Title: Guanosine nucleotide diphosphate dissociation inhibitor (Os05g0304400), Oryza sativa

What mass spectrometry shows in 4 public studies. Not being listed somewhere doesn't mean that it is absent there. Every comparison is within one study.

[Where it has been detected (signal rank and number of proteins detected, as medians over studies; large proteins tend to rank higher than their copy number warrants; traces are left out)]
leaf | #1600 of 7700 (2 studies, 500 to 2700)
shoot | #1900 of 4300 (1 study)
seedling | #1900 of 4200 (1 study)
seed | #2500 of 6000 (1 study)
shoot (Oryza sativa with Rhizoctonia solani) | #2100 of 4300 (1 study)